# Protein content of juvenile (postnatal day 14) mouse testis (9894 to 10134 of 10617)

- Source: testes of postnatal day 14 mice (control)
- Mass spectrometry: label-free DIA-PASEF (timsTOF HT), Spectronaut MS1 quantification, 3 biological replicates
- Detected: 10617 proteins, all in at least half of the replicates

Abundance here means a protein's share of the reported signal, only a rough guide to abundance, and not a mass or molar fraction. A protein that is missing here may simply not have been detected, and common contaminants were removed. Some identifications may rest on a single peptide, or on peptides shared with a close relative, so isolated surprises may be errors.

symbol	description	amount (ppm)	seen_in
Gnat2	Guanine nucleotide-binding protein G(t) subunit alpha-2	3.5	3/3
St6galnac4	Alpha-N-acetyl-neuraminyl-2,3-beta-galactosyl-1,3-N-acetyl-galactosaminide alpha-2,6-sialyltransferase	3.5	2/3
Zbtb1	Zinc finger and BTB domain-containing protein 1	3.5	3/3
Cdt1	DNA replication factor Cdt1	3.5	3/3
B3galt6	Beta-1,3-galactosyltransferase 6	3.5	3/3
Casp12	Caspase-12	3.5	3/3
Flt4	Vascular endothelial growth factor receptor 3	3.5	3/3
Cyth4	Cytohesin-4	3.5	3/3
Elmo3	Engulfment and cell motility protein 3	3.5	3/3
Rrn3	RNA polymerase I-specific transcription initiation factor RRN3	3.5	3/3
Brd1	Bromodomain-containing protein 1	3.5	3/3
Grip2	Glutamate receptor-interacting protein 2	3.5	3/3
Eno2	Gamma-enolase	3.5	3/3
Poln	DNA polymerase nu	3.5	3/3
Cep164	Centrosomal protein of 164 kDa	3.5	3/3
Znf711	Zinc finger protein 711	3.5	3/3
G6pc3	Glucose-6-phosphatase 3	3.5	3/3
Ccdc126	Coiled-coil domain-containing protein 126	3.5	3/3
Cep104	Centrosomal protein of 104 kDa	3.5	3/3
Ptrh1	Probable peptidyl-tRNA hydrolase	3.5	3/3
Serpina11	Serpin A11	3.4	3/3
Eid2	EP300-interacting inhibitor of differentiation 2	3.4	3/3
Sema6d	Semaphorin-6D	3.4	3/3
Ahsp	Alpha-hemoglobin-stabilizing protein	3.4	3/3
Atp9a	Probable phospholipid-transporting ATPase IIA	3.4	3/3
Pkia	cAMP-dependent protein kinase inhibitor alpha	3.4	3/3
Mfap5	Microfibrillar-associated protein 5	3.4	3/3
Arnt2	Aryl hydrocarbon receptor nuclear translocator 2	3.4	3/3
Ube3b	Ubiquitin-protein ligase E3B	3.4	3/3
Flrt1	Leucine-rich repeat transmembrane protein FLRT1	3.4	3/3
Znf507	Zinc finger protein 507	3.4	3/3
Plxdc1	Plexin domain-containing protein 1	3.4	3/3
Tmco4	Transmembrane and coiled-coil domain-containing protein 4	3.4	3/3
St8sia1	Alpha-N-acetylneuraminide alpha-2,8-sialyltransferase	3.4	3/3
C1qtnf2	Complement C1q tumor necrosis factor-related protein 2	3.4	3/3
Cabp1	Calcium-binding protein 1	3.4	3/3
Phf7	E3 ubiquitin-protein ligase PHF7	3.4	2/3
Klf12	Krueppel-like factor 12	3.4	3/3
Gbp5	Guanylate-binding protein 5	3.4	3/3
Alg3	Dol-P-Man:Man(5)GlcNAc(2)-PP-Dol alpha-1,3-mannosyltransferase	3.4	3/3
Trpm7	Transient receptor potential cation channel subfamily M member 7	3.4	3/3
Stoml1	Stomatin-like protein 1	3.4	3/3
Irak3	Interleukin-1 receptor-associated kinase 3	3.4	3/3
Ptn	Pleiotrophin	3.4	3/3
Ppp1r26	Protein phosphatase 1 regulatory subunit 26	3.4	3/3
Ggnbp1	Gametogenetin-binding protein 1	3.4	2/3
Rgcc	Regulator of cell cycle RGCC	3.4	3/3
Gvin1	Interferon-induced very large GTPase 1	3.4	3/3
Ccdc181	Coiled-coil domain-containing protein 181	3.4	3/3
Ubxn2a	UBX domain-containing protein 2A	3.4	3/3
Card19	Caspase recruitment domain-containing protein 19	3.3	3/3
Sell	L-selectin	3.3	3/3
Triap1	TP53-regulated inhibitor of apoptosis 1	3.3	3/3
Tfap4	Activator protein 4	3.3	3/3
Armcx1	Armadillo repeat-containing X-linked protein 1	3.3	3/3
Lcn2	Neutrophil gelatinase-associated lipocalin	3.3	3/3
Erg	Transcriptional regulator ERG	3.3	3/3
Lif	Leukemia inhibitory factor	3.3	2/3
Gm37389	Predicted gene, 37389	3.3	2/3
Slc41a1	Solute carrier family 41 member 1	3.3	3/3
Hyal1	Hyaluronidase-1	3.3	3/3
Raet1a/Raet1b/Raet1c/…	Retinoic acid early-inducible protein 1-alpha	3.3	2/3
Slc25a19	Mitochondrial thiamine pyrophosphate carrier	3.3	3/3
Rnf144a	E3 ubiquitin-protein ligase RNF144A	3.3	3/3
Il17d	Interleukin 17D	3.3	2/3
Slc9a8	Sodium/hydrogen exchanger 8	3.3	2/3
Mtg1	Mitochondrial ribosome-associated GTPase 1	3.3	3/3
Lrmda	Leucine-rich melanocyte differentiation-associated protein	3.3	3/3
Runx1t1	Protein CBFA2T1	3.3	3/3
Bard1	BRCA1-associated RING domain protein 1	3.3	3/3
Aspm	Abnormal spindle-like microcephaly-associated protein homolog	3.3	3/3
Zfp41	Zinc finger protein 41	3.3	3/3
Srebf1	Sterol regulatory element-binding protein 1	3.3	3/3
P3h2	Prolyl 3-hydroxylase 2	3.3	3/3
Cln6	Ceroid-lipofuscinosis, neuronal 6	3.3	3/3
H2-Ab1	H-2 class II histocompatibility antigen, A-U beta chain	3.3	3/3
Syce1l	Synaptonemal complex central element protein 1-like	3.3	3/3
Mro	Protein maestro	3.3	3/3
St3gal3	CMP-N-acetylneuraminate-beta-1,4-galactoside alpha-2,3-sialyltransferase	3.3	3/3
Colgalt2	Procollagen galactosyltransferase 2	3.3	2/3
Thrsp	Thyroid hormone-inducible hepatic protein	3.3	2/3
Tmem120a	Transmembrane protein 120A	3.3	3/3
Entrep1	Endosomal transmembrane epsin interactor 1	3.3	3/3
Sdccag8	Serologically defined colon cancer antigen 8 homolog	3.3	3/3
Cept1	Choline/ethanolaminephosphotransferase 1	3.3	3/3
Fam20c	Extracellular serine/threonine protein kinase FAM20C	3.3	3/3
Otub2	Ubiquitin thioesterase OTUB2	3.3	3/3
Lsamp	Limbic system-associated membrane protein	3.2	2/3
B4galt3	Beta-1,4-galactosyltransferase 3	3.2	3/3
Cldn23	Claudin-23	3.2	2/3
Paqr7	Membrane progestin receptor alpha	3.2	3/3
Cd320	CD320 antigen	3.2	3/3
Amotl1	Angiomotin-like protein 1	3.2	3/3
Ndn	Necdin	3.2	3/3
Whamm	WASP homolog-associated protein with actin, membranes and microtubules	3.2	3/3
Ttc32	Tetratricopeptide repeat protein 32	3.2	3/3
Bcl2	Apoptosis regulator Bcl-2	3.2	3/3
H2ac20/Hist2h2aa1	Histone H2A type 2-C	3.2	3/3
Rusc1	AP-4 complex accessory subunit RUSC1	3.2	3/3
Dusp7	Dual specificity protein phosphatase 7	3.2	3/3
Znf653	Zinc finger protein 653	3.2	3/3
Cep95	Centrosomal protein of 95 kDa	3.2	3/3
Fbxl8	F-box/LRR-repeat protein 8	3.2	3/3
Atmin	ATM interactor	3.2	3/3
Ccdc14	Coiled-coil domain-containing protein 14	3.2	3/3
Tep1	Telomerase protein component 1	3.2	3/3
Ighv1-43	Immunoglobulin heavy variable V1-43	3.2	3/3
Ryk	Tyrosine-protein kinase RYK	3.2	3/3
Dpy19l1	Protein C-mannosyl-transferase DPY19L1	3.2	3/3
Flrt2	Leucine-rich repeat transmembrane protein FLRT2	3.2	3/3
Dhh	Desert hedgehog protein	3.2	3/3
Prr14	Proline-rich protein 14	3.2	3/3
Abcd2	ATP-binding cassette sub-family D member 2	3.2	3/3
Eaf2	ELL-associated factor 2	3.2	3/3
Tmem237	Transmembrane protein 237	3.2	3/3
Plekhb2	Pleckstrin homology domain-containing family B member 2	3.2	3/3
Card9	Caspase recruitment domain-containing protein 9	3.2	3/3
Extl2	Exostosin-like 2	3.2	3/3
Wfikkn2	WAP, Kazal, immunoglobulin, Kunitz and NTR domain-containing protein 2	3.2	3/3
Spo11	Meiotic recombination protein SPO11	3.1	3/3
Bex2	Protein BEX2	3.1	2/3
Cox6b2	Cytochrome c oxidase subunit 6B2	3.1	3/3
Hus1b	Checkpoint protein HUS1B	3.1	3/3
Frmd4b	FERM domain-containing protein 4B	3.1	3/3
Ulk4	Serine/threonine-protein kinase ULK4	3.1	3/3
B9d2	B9 domain-containing protein 2	3.1	3/3
Znf385b	Zinc finger protein 385B	3.1	3/3
Slc25a42	Mitochondrial coenzyme A transporter SLC25A42	3.1	3/3
Necab1	N-terminal EF-hand calcium-binding protein 1	3.1	3/3
Ppm1h	Protein phosphatase 1H	3.1	3/3
Napsa	Napsin-A	3.1	2/3
Tap1	Antigen peptide transporter 1	3.1	3/3
Mgam	Maltase-glucoamylase	3.1	3/3
Vit	Vitrin	3.1	2/3
Zfp189	Zinc finger protein 189	3.1	3/3
Eddm3b	Epididymal protein 3B	3.1	2/3
Nr4a1	Nuclear receptor subfamily 4 group A member 1	3.1	2/3
Pwwp2a	PWWP domain-containing protein 2A	3.1	3/3
Stil	SCL-interrupting locus protein homolog	3.1	3/3
Pik3c2b	Phosphatidylinositol-4-phosphate 3-kinase catalytic subunit type 2 beta	3.1	3/3
Unc13d	Protein unc-13 homolog D	3.1	3/3
Rtel1	Regulator of telomere elongation helicase 1	3.1	3/3
Acacb	Acetyl-CoA carboxylase 2	3.1	3/3
Serpinb2	Plasminogen activator inhibitor 2, macrophage	3.1	3/3
Ppp2r2c	Serine/threonine-protein phosphatase 2A 55 kDa regulatory subunit B gamma isoform	3.1	3/3
Clec10a	C-type lectin domain family 10 member A	3.1	3/3
Mcf2l	Guanine nucleotide exchange factor DBS	3.1	3/3
Whr1	Winged helix repair factor 1	3.1	3/3
Dnai3	Dynein axonemal intermediate chain 3	3.1	2/3
Or4c102	Olfactory receptor	3.1	3/3
Carf	Calcium-responsive transcription factor	3	3/3
Ngfr	Tumor necrosis factor receptor superfamily member 16	3	3/3
Znf746	Zinc finger protein 746	3	3/3
Get1	Guided entry of tail-anchored proteins factor 1	3	3/3
Tlcd1	TLC domain-containing protein 1	3	3/3
Myo5c	Myosin VC	3	3/3
Arf3	ADP-ribosylation factor 3	3	2/3
Phf20	PHD finger protein 20	3	3/3
Tpst2	Protein-tyrosine sulfotransferase 2	3	3/3
Abcd4	Lysosomal cobalamin transporter ABCD4	3	3/3
Map3k11	Mitogen-activated protein kinase kinase kinase 11	3	3/3
Q9CWB7	Glutaredoxin-like protein C5orf63 homolog	3	3/3
Rc3h2	Roquin-2	3	3/3
Cacnb3	Voltage-dependent L-type calcium channel subunit beta-3	3	3/3
Ctnnd2	Catenin delta-2	3	3/3
Ighv1-53	Immunoglobulin heavy variable 1-53	3	3/3
Flacc1	Flagellum-associated coiled-coil domain-containing protein 1	3	2/3
Scmh1	Polycomb protein SCMH1	3	3/3
Dnajc15	DnaJ homolog subfamily C member 15	3	3/3
Plat	Tissue-type plasminogen activator	3	2/3
Prdm11	PR domain-containing protein 11	3	3/3
Zxdc	Zinc finger protein ZXDC	3	3/3
Atn1	Atrophin-1	3	3/3
Rhbdd2	Rhomboid domain-containing protein 2	3	3/3
Pnck	Calcium/calmodulin-dependent protein kinase type 1B	2.9	3/3
Majin	Membrane-anchored junction protein	2.9	3/3
Erv3	Endogenous retroviral sequence 3	2.9	3/3
Rhox10	Reproductive homeobox 10	2.9	3/3
Tcf7l2	Transcription factor 7-like 2	2.9	3/3
Chtf8	Chromosome transmission fidelity protein 8 homolog	2.9	3/3
Gk2	Glycerol kinase 2	2.9	2/3
Kif24	Kinesin-like protein KIF24	2.9	3/3
Slc6a9	Sodium- and chloride-dependent glycine transporter 1	2.9	3/3
Polh	DNA polymerase eta	2.9	3/3
Spred1	Sprouty-related, EVH1 domain-containing protein 1	2.9	3/3
Enkd1	Enkurin domain-containing protein 1	2.9	3/3
Rxylt1	Ribitol-5-phosphate xylosyltransferase 1	2.9	3/3
Endov	Endonuclease V	2.9	3/3
Rusc2	AP-4 complex accessory subunit RUSC2	2.9	3/3
Utp23	rRNA-processing protein UTP23 homolog	2.9	3/3
Or4g17	Olfactory receptor	2.9	2/3
Slc25a15	Mitochondrial ornithine transporter 1	2.9	3/3
Zfp26	Zinc finger protein 26	2.9	3/3
Slc25a39	Mitochondrial glutathione transporter SLC25A39	2.9	3/3
Inafm2	InaF motif-containing 2	2.9	3/3
Gm16405	Predicted gene 16405	2.9	3/3
Abhd13	Protein ABHD13	2.9	3/3
Klf3	Krueppel-like factor 3	2.9	3/3
Znf668	Zinc finger protein 668	2.9	3/3
Slc18b1	MFS-type transporter SLC18B1	2.9	3/3
Adamts5	A disintegrin and metalloproteinase with thrombospondin motifs 5	2.9	3/3
Mmp23	Matrix metalloproteinase-23	2.9	3/3
Ssr2	Translocon-associated protein subunit beta	2.9	2/3
Zbtb40	Zinc finger and BTB domain-containing 40	2.9	3/3
Zfp449	Zinc finger protein 449	2.9	3/3
Aox3	Aldehyde oxidase 3	2.9	3/3
Lratd2	LRAT domain-containing 1	2.9	3/3
Snapc4	snRNA-activating protein complex subunit 4	2.9	3/3
Cep152	Centrosomal protein of 152 kDa	2.9	3/3
Adgb	Androglobin	2.8	3/3
Ppp1r16b	Protein phosphatase 1 regulatory inhibitor subunit 16B	2.8	3/3
Mcu	Calcium uniporter protein, mitochondrial	2.8	3/3
Snx24	Sorting nexin-24	2.8	3/3
Fbxo5	F-box only protein 5	2.8	3/3
Cdc7	Cell division cycle 7-related protein kinase	2.8	3/3
Rdh16f1	RDH16 family member 1	2.8	3/3
Herpud2	Homocysteine-responsive endoplasmic reticulum-resident ubiquitin-like domain member 2 protein	2.8	3/3
Fancl	E3 ubiquitin-protein ligase FANCL	2.8	3/3
Dpagt1	UDP-N-acetylglucosamine--dolichyl-phosphate N-acetylglucosaminephosphotransferase	2.8	3/3
Odc1	Ornithine decarboxylase	2.8	3/3
Zkscan4	Zinc finger with KRAB and SCAN domains 4	2.8	2/3
Creb3	Cyclic AMP-responsive element-binding protein 3	2.8	3/3
Dlc1	Rho GTPase-activating protein 7	2.8	3/3
Mcm10	Protein MCM10 homolog	2.8	3/3
Znf524	Zinc finger protein 524	2.8	3/3
Leprot	Leptin receptor gene-related protein	2.8	3/3
Slc17a5	Sialin	2.8	3/3
Rpusd1	RNA pseudouridylate synthase domain-containing protein 1	2.8	3/3
Aifm3	Apoptosis-inducing factor 3	2.8	3/3
Oaz2	Ornithine decarboxylase antizyme 2	2.8	3/3
Nphp3	Nephrocystin-3	2.8	3/3
Greb1	Protein GREB1	2.8	2/3
Cpt1b	Carnitine O-palmitoyltransferase 1, muscle isoform	2.8	3/3
Tmem135	Transmembrane protein 135	2.8	3/3
Scamp5	Secretory carrier-associated membrane protein 5	2.8	2/3
Nap1l5	Nucleosome assembly protein 1-like 5	2.8	3/3
Ap1s3	AP-1 complex subunit sigma-3	2.8	3/3
Fbxo27	F-box only protein 27	2.7	3/3
Uqcc4	Ubiquinol-cytochrome c reductase complex assembly factor 4	2.7	3/3
Irf6	Interferon regulatory factor 6	2.7	3/3
Yipf1	Protein YIPF1	2.7	2/3